# PF3D7_0803400, DNA repair and recombination protein RAD54, putative in Plasmodium falciparum [Q8IAN4]

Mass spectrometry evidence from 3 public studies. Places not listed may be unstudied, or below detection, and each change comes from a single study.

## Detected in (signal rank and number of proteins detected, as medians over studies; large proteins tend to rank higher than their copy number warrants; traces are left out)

- gametocytes: no. 1900 of 4300 (1 study)
- cultured cells: no. 1800 of 3900 (2 studies, 1500 to 2200)
- asexual blood stage (Plasmodium falciparum with Homo sapiens): no. 3200 of 5900 (1 study)

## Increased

- GD1 knockout vs wild type, day 5, in Plasmodium falciparum gametocytes in cultured human red blood cells: 1.7x (n=5)